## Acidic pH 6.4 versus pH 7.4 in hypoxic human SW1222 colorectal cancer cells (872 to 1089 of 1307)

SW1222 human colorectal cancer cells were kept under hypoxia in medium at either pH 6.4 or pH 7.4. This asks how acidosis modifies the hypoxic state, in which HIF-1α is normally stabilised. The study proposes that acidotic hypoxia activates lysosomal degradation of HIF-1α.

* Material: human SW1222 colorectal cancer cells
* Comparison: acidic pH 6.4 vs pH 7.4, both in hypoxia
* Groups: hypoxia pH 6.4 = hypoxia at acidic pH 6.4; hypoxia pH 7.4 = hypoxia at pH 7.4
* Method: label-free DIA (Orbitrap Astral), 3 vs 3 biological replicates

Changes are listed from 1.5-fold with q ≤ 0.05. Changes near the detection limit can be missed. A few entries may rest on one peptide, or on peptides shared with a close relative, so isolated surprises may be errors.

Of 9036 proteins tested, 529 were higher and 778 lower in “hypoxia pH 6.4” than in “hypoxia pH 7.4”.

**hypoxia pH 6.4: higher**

| gene name | name | fold change | replicates agreeing |
| --- | --- | --- | --- |
| ANO8 | Anoctamin-8 | 1.6x | 3/3 |
| HSPA1L | Heat shock 70 kDa protein 1-like | 1.6x | 3/3 |
| GSDMA | Gasdermin-A | 1.6x | 3/3 |
| ABHD5 | 1-acylglycerol-3-phosphate O-acyltransferase ABHD5 | 1.6x | 3/3 |
| RAB11FIP1 | Rab11 family-interacting protein 1 | 1.6x | 3/3 |
| POSTN | Periostin | 1.6x | 3/3 |
| GNAQ | Guanine nucleotide-binding protein G(q) subunit alpha | 1.6x | 3/3 |
| PHLDB3 | Pleckstrin homology-like domain family B member 3 | 1.6x | 3/3 |
| COQ5 | 2-methoxy-6-polyprenyl-1,4-benzoquinol methylase, mitochondrial | 1.6x | 3/3 |
| ABCC5 | ATP-binding cassette sub-family C member 5 | 1.6x | 3/3 |
| STX5 | Syntaxin-5 | 1.6x | 3/3 |
| THBS4 | Thrombospondin-4 | 1.6x | 3/3 |
| ACBD3 | Golgi resident protein GCP60 | 1.6x | 3/3 |
| ANXA3 | Annexin A3 | 1.6x | 3/3 |
| PGM3 | Phosphoacetylglucosamine mutase | 1.6x | 3/3 |
| EHF | ETS homologous factor | 1.6x | 3/3 |
| TRAM1 | Translocating chain-associated membrane protein 1 | 1.6x | 3/3 |
| DOCK6 | Dedicator of cytokinesis protein 6 | 1.6x | 3/3 |
| KHNYN | Protein KHNYN | 1.6x | 3/3 |
| THBS1 | Thrombospondin-1 | 1.6x | 3/3 |
| MSMO1 | Methylsterol monooxygenase 1 | 1.6x | 3/3 |
| DDAH2 | Putative hydrolase DDAH2 | 1.6x | 3/3 |
| DHCR24 | Delta(24)-sterol reductase | 1.6x | 3/3 |
| KIAA1191 | Putative monooxygenase p33MONOX | 1.6x | 3/3 |
| ECM1 | Extracellular matrix protein 1 | 1.6x | 3/3 |
| COL12A1 | Collagen alpha-1(XII) chain | 1.6x | 3/3 |
| FBXL8 | F-box/LRR-repeat protein 8 | 1.6x | 3/3 |
| RELB | Transcription factor RelB | 1.6x | 3/3 |
| SERPINF1 | Pigment epithelium-derived factor | 1.6x | 3/3 |
| COQ8A | Atypical kinase COQ8A, mitochondrial | 1.6x | 3/3 |
| FGD4 | FYVE, RhoGEF and PH domain-containing protein 4 | 1.6x | 3/3 |
| SRGAP1 | SLIT-ROBO Rho GTPase-activating protein 1 | 1.6x | 3/3 |
| SEC61B | Protein transport protein Sec61 subunit beta | 1.6x | 3/3 |
| ARFGAP3 | ADP-ribosylation factor GTPase-activating protein 3 | 1.6x | 3/3 |
| ANO6 | Anoctamin-6 | 1.6x | 3/3 |
| LMAN1 | Protein ERGIC-53 | 1.6x | 3/3 |
| LMTK2 | Serine/threonine-protein kinase LMTK2 | 1.6x | 3/3 |
| AMY1B/AMY1C/AMY1A/… | Alpha-amylase 1B | 1.6x | 3/3 |
| TUBB2A | Tubulin beta-2A chain | 1.6x | 3/3 |
| COPB2 | Coatomer subunit beta' | 1.6x | 3/3 |
| CAB39 | Calcium-binding protein 39 | 1.6x | 3/3 |
| AIFM2 | Ferroptosis suppressor protein 1 | 1.6x | 3/3 |
| CALB1 | Calbindin | 1.6x | 3/3 |
| MGAT3 | Beta-1,4-mannosyl-glycoprotein 4-beta-N-acetylglucosaminyltransferase | 1.6x | 3/3 |
| RRAS | Ras-related protein R-Ras | 1.6x | 3/3 |
| MADD | MAP kinase-activating death domain protein | 1.6x | 3/3 |
| AMPD2 | AMP deaminase 2 | 1.6x | 3/3 |
| FUT8 | Alpha-(1,6)-fucosyltransferase | 1.6x | 3/3 |
| RBAK | RB-associated KRAB zinc finger protein | 1.6x | 3/3 |
| OSBPL7 | Oxysterol-binding protein-related protein 7 | 1.6x | 3/3 |
| AFAP1 | Actin filament-associated protein 1 | 1.6x | 3/3 |
| TP53I11 | Tumor protein p53-inducible protein 11 | 1.6x | 3/3 |
| SYVN1 | E3 ubiquitin-protein ligase synoviolin | 1.5x | 3/3 |
| TPP1 | Tripeptidyl-peptidase 1 | 1.5x | 3/3 |
| RAB22A | Ras-related protein Rab-22A | 1.5x | 3/3 |
| MAP1B | Microtubule-associated protein 1B | 1.5x | 3/3 |
| ARF4 | ADP-ribosylation factor 4 | 1.5x | 3/3 |
| SEC23A | Protein transport protein Sec23A | 1.5x | 3/3 |
| FBXL20 | F-box/LRR-repeat protein 20 | 1.5x | 3/3 |
| GOLGB1 | Golgin subfamily B member 1 | 1.5x | 3/3 |
| EZR | Ezrin | 1.5x | 3/3 |
| CIB1 | Calcium and integrin-binding protein 1 | 1.5x | 3/3 |
| CRAT | Carnitine O-acetyltransferase | 1.5x | 3/3 |
| KDM3A | Lysine-specific demethylase 3A | 1.5x | 3/3 |
| GABARAPL2 | Gamma-aminobutyric acid receptor-associated protein-like 2 | 1.5x | 3/3 |
| ME1 | NADP-dependent malic enzyme | 1.5x | 3/3 |
| KIFC3 | Kinesin-like protein KIFC3 | 1.5x | 3/3 |
| RABAC1 | Prenylated Rab acceptor protein 1 | 1.5x | 3/3 |
| RAB11FIP5 | Rab11 family-interacting protein 5 | 1.5x | 3/3 |
| ATP11B | Phospholipid-transporting ATPase IF | 1.5x | 3/3 |
| SLK | STE20-like serine/threonine-protein kinase | 1.5x | 3/3 |
| CYB5B | Cytochrome b5 type B | 1.5x | 3/3 |
| MMAA | Methylmalonic aciduria type A protein, mitochondrial | 1.5x | 3/3 |
| MCEE | Methylmalonyl-CoA epimerase, mitochondrial | 1.5x | 3/3 |
| PDIA5 | Protein disulfide-isomerase A5 | 1.5x | 3/3 |
| ABCB8 | Mitochondrial potassium channel ATP-binding subunit | 1.5x | 3/3 |
| EPN2 | Epsin-2 | 1.5x | 3/3 |
| MTSS2 | Protein MTSS 2 | 1.5x | 3/3 |
| DIP2B | Disco-interacting protein 2 homolog B | 1.5x | 3/3 |
| ATP2B4 | Plasma membrane calcium-transporting ATPase 4 | 1.5x | 3/3 |
| SLC9A1 | Sodium/hydrogen exchanger 1 | 1.5x | 3/3 |
| NMT2 | Glycylpeptide N-tetradecanoyltransferase 2 | 1.5x | 3/3 |
| AP1M1 | AP-1 complex subunit mu-1 | 1.5x | 3/3 |
| WDR24 | GATOR2 complex protein WDR24 | 1.5x | 3/3 |
| TMEM63B | Mechanosensitive cation channel TMEM63B | 1.5x | 3/3 |
| DLG3 | Disks large homolog 3 | 1.5x | 3/3 |
| SLCO4A1 | Solute carrier organic anion transporter family member 4A1 | 1.5x | 3/3 |
| PDCL | Phosducin-like protein | 1.5x | 3/3 |
| MAP4K3 | Mitogen-activated protein kinase kinase kinase kinase 3 | 1.5x | 3/3 |
| ACOT9 | Acyl-coenzyme A thioesterase 9, mitochondrial | 1.5x | 3/3 |
| CYP4F12 | Cytochrome P450 4F12 | 1.5x | 3/3 |
| MYOF | Myoferlin | 1.5x | 3/3 |
| EHD1 | EH domain-containing protein 1 | 1.5x | 3/3 |
| GRAMD4 | GRAM domain-containing protein 4 | 1.5x | 3/3 |
| DNM2 | Dynamin-2 | 1.5x | 3/3 |
| FLNB | Filamin-B | 1.5x | 3/3 |
| ASS1 | Argininosuccinate synthase | 1.5x | 3/3 |
| PC | Pyruvate carboxylase, mitochondrial | 1.5x | 3/3 |
| ZMIZ1 | Zinc finger MIZ domain-containing protein 1 | 1.5x | 3/3 |
| SLC29A3 | Equilibrative nucleoside transporter 3 | 1.5x | 3/3 |
| EPHX1 | Epoxide hydrolase 1 | 1.5x | 3/3 |

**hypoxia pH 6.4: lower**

| symbol | name | fold change | replicates agreeing |
| --- | --- | --- | --- |
| SETX | Probable helicase senataxin | 1.8x | 3/3 |
| TAF1B | TATA box-binding protein-associated factor RNA polymerase I subunit B | 1.8x | 3/3 |
| A1CF | APOBEC1 complementation factor | 1.8x | 3/3 |
| S100A4 | Protein S100-A4 | 1.8x | 3/3 |
| ACTL8 | Actin-like protein 8 | 1.8x | 3/3 |
| SEC14L1 | SEC14-like protein 1 | 1.8x | 2/2 |
| TRIM37 | E3 ubiquitin-protein ligase TRIM37 | 1.8x | 3/3 |
| ATF6 | Cyclic AMP-dependent transcription factor ATF-6 alpha | 1.8x | 3/3 |
| POLA2 | DNA polymerase alpha subunit B | 1.8x | 3/3 |
| RBM38/RBM24 | RNA-binding protein 38 | 1.8x | 3/3 |
| SLC29A1 | Equilibrative nucleoside transporter 1 | 1.8x | 3/3 |
| SNX17 | Sorting nexin-17 | 1.8x | 3/3 |
| C2orf42 | Uncharacterized protein C2orf42 | 1.8x | 3/3 |
| ADAM22 | Disintegrin and metalloproteinase domain-containing protein 22 | 1.8x | 3/3 |
| ZSCAN29 | Zinc finger and SCAN domain-containing protein 29 | 1.8x | 3/3 |
| VRK2 | Serine/threonine-protein kinase VRK2 | 1.8x | 3/3 |
| AXIN2 | Axin-2 | 1.8x | 3/3 |
| EIF1 | Eukaryotic translation initiation factor 1 | 1.8x | 3/3 |
| WDR35 | WD repeat-containing protein 35 | 1.8x | 3/3 |
| NET1 | Neuroepithelial cell-transforming gene 1 protein | 1.8x | 3/3 |
| MNX1 | Motor neuron and pancreas homeobox protein 1 | 1.8x | 3/3 |
| POLE | DNA polymerase epsilon catalytic subunit A | 1.8x | 3/3 |
| EZH2 | Histone-lysine N-methyltransferase EZH2 | 1.8x | 3/3 |
| INCENP | Inner centromere protein | 1.8x | 3/3 |
| ASH1L | Histone-lysine N-methyltransferase ASH1L | 1.8x | 3/3 |
| ZNF799 | Zinc finger protein 799 | 1.8x | 3/3 |
| POC1B | POC1 centriolar protein homolog B | 1.8x | 3/3 |
| ACBD6 | Acyl-CoA-binding domain-containing protein 6 | 1.8x | 3/3 |
| FAM50B | Protein FAM50B | 1.8x | 3/3 |
| FLVCR1 | Choline/ethanolamine transporter FLVCR1 | 1.8x | 3/3 |
| RECQL4 | ATP-dependent DNA helicase Q4 | 1.8x | 3/3 |
| POLQ | DNA polymerase theta | 1.8x | 3/3 |
| MAX | Protein max | 1.8x | 3/3 |
| BLM | RecQ-like DNA helicase BLM | 1.8x | 3/3 |
| SKA1 | SKA complex subunit 1 | 1.8x | 3/3 |
| ZMIZ2 | Zinc finger MIZ domain-containing protein 2 | 1.8x | 3/3 |
| CA9 | Carbonic anhydrase 9 | 1.8x | 3/3 |
| ZBTB2 | Zinc finger and BTB domain-containing protein 2 | 1.8x | 3/3 |
| NSD2 | Histone-lysine N-methyltransferase NSD2 | 1.8x | 3/3 |
| TMPRSS13 | Transmembrane protease serine 13 | 1.8x | 3/3 |
| USP13 | Ubiquitin carboxyl-terminal hydrolase 13 | 1.8x | 3/3 |
| RHOBTB3 | Rho-related BTB domain-containing protein 3 | 1.8x | 3/3 |
| KIF4A | Chromosome-associated kinesin KIF4A | 1.8x | 3/3 |
| CAMKK1 | Calcium/calmodulin-dependent protein kinase kinase 1 | 1.8x | 3/3 |
| ECD | Protein ecdysoneless homolog | 1.8x | 3/3 |
| OBI1 | ORC ubiquitin ligase 1 | 1.8x | 3/3 |
| ZFY | Zinc finger Y-chromosomal protein | 1.8x | 3/3 |
| USP48 | Ubiquitin carboxyl-terminal hydrolase 48 | 1.8x | 3/3 |
| GATA6 | Transcription factor GATA-6 | 1.8x | 3/3 |
| CDK5RAP2 | CDK5 regulatory subunit-associated protein 2 | 1.8x | 3/3 |
| MBTPS1 | Membrane-bound transcription factor site-1 protease | 1.8x | 3/3 |
| SMYD2 | N-lysine methyltransferase SMYD2 | 1.8x | 3/3 |
| TSR3 | 18S rRNA aminocarboxypropyltransferase | 1.8x | 3/3 |
| HROB | Homologous recombination OB-fold protein | 1.8x | 3/3 |
| TCEANC2 | Transcription elongation factor A N-terminal and central domain-containing protein 2 | 1.8x | 3/3 |
| MTBP | Mdm2-binding protein | 1.8x | 3/3 |
| CEP164 | Centrosomal protein of 164 kDa | 1.8x | 3/3 |
| ZNF92 | Zinc finger protein 92 | 1.8x | 3/3 |
| SS18L1 | Calcium-responsive transactivator | 1.8x | 2/2 |
| POLR2L | DNA-directed RNA polymerases I, II, and III subunit RPABC5 | 1.8x | 3/3 |
| NSA2 | Ribosome biogenesis protein NSA2 homolog | 1.8x | 3/3 |
| SGO2 | Shugoshin 2 | 1.8x | 3/3 |
| TFRC | Transferrin receptor protein 1 | 1.8x | 3/3 |
| ZC3H4 | Zinc finger CCCH domain-containing protein 4 | 1.8x | 3/3 |
| CTNNAL1 | Alpha-catulin | 1.8x | 3/3 |
| STX3 | Syntaxin-3 | 1.8x | 3/3 |
| RNF167 | E3 ubiquitin-protein ligase RNF167 | 1.8x | 3/3 |
| TNIP1 | TNFAIP3-interacting protein 1 | 1.8x | 3/3 |
| ANKRD26 | Ankyrin repeat domain-containing protein 26 | 1.8x | 3/3 |
| ZNF708 | Zinc finger protein 708 | 1.8x | 3/3 |
| LENG9 | Leukocyte receptor cluster member 9 | 1.8x | 3/3 |
| CTTNBP2 | Cortactin-binding protein 2 | 1.8x | 3/3 |
| CEBPA | CCAAT/enhancer-binding protein alpha | 1.8x | 3/3 |
| SURF2 | Surfeit locus protein 2 | 1.8x | 3/3 |
| MKI67 | Proliferation marker protein Ki-67 | 1.8x | 3/3 |
| PROSER1 | Proline and serine-rich protein 1 | 1.8x | 3/3 |
| LIG1 | DNA ligase 1 | 1.8x | 3/3 |
| L3MBTL2 | Lethal(3)malignant brain tumor-like protein 2 | 1.8x | 3/3 |
| IPPK | Inositol-pentakisphosphate 2-kinase | 1.8x | 3/3 |
| SIK3 | Serine/threonine-protein kinase SIK3 | 1.8x | 3/3 |
| CYP24A1 | 1,25-dihydroxyvitamin D(3) 24-hydroxylase, mitochondrial | 1.7x | 3/3 |
| CYBA | Cytochrome b-245 light chain | 1.7x | 3/3 |
| ARSL | Arylsulfatase L | 1.7x | 3/3 |
| GUCY2C | Guanylyl cyclase C | 1.7x | 3/3 |
| NCAPG2 | Condensin-2 complex subunit G2 | 1.7x | 3/3 |
| PPP2R1B | Serine/threonine-protein phosphatase 2A 65 kDa regulatory subunit A beta isoform | 1.7x | 3/3 |
| PRICKLE3 | Prickle planar cell polarity protein 3 | 1.7x | 3/3 |
| TOP1MT | DNA topoisomerase I, mitochondrial | 1.7x | 3/3 |
| MPHOSPH9 | M-phase phosphoprotein 9 | 1.7x | 2/2 |
| NPHP4 | Nephrocystin-4 | 1.7x | 3/3 |
| VWA2 | von Willebrand factor A domain-containing protein 2 | 1.7x | 3/3 |
| PINX1 | PIN2/TERF1-interacting telomerase inhibitor 1 | 1.7x | 3/3 |
| FAM53B | Protein FAM53B | 1.7x | 3/3 |
| RNF113A | E3 ubiquitin-protein ligase RNF113A | 1.7x | 3/3 |
| ICE1 | Little elongation complex subunit 1 | 1.7x | 3/3 |
| RTF2 | Replication termination factor 2 | 1.7x | 3/3 |
| SFMBT1 | Scm-like with four MBT domains protein 1 | 1.7x | 3/3 |
| HEMK2 | Methyltransferase HEMK2 | 1.7x | 3/3 |
| TMEM131 | Transmembrane protein 131 | 1.7x | 3/3 |
| CDPF1 | Cysteine-rich DPF motif domain-containing protein 1 | 1.7x | 3/3 |
| NEK2 | Serine/threonine-protein kinase Nek2 | 1.7x | 3/3 |
| RABL2B | Rab-like protein 2B | 1.7x | 3/3 |
| CETN2 | Centrin-2 | 1.7x | 3/3 |
| ZNF611 | Zinc finger protein 611 | 1.7x | 3/3 |
| CHML | Rab proteins geranylgeranyltransferase component A 2 | 1.7x | 3/3 |
| ARL6 | ADP-ribosylation factor-like protein 6 | 1.7x | 3/3 |
| SPOP | Speckle-type POZ protein | 1.7x | 3/3 |
| AZI2 | 5-azacytidine-induced protein 2 | 1.7x | 3/3 |
| HAUS6 | HAUS augmin-like complex subunit 6 | 1.7x | 3/3 |
| DDX5 | Probable ATP-dependent RNA helicase DDX5 | 1.7x | 3/3 |
| ZNF618 | Zinc finger protein 618 | 1.7x | 3/3 |
| PDSS1 | All trans-polyprenyl-diphosphate synthase PDSS1 | 1.7x | 3/3 |
| GLUL | Glutamine synthetase | 1.7x | 2/2 |
| MTFR2 | Mitochondrial fission regulator 2 | 1.7x | 3/3 |
| NRCAM | Neuronal cell adhesion molecule | 1.7x | 3/3 |
| PHYHIPL | Phytanoyl-CoA hydroxylase-interacting protein-like | 1.7x | 3/3 |
| MYO5C | Unconventional myosin-Vc | 1.7x | 3/3 |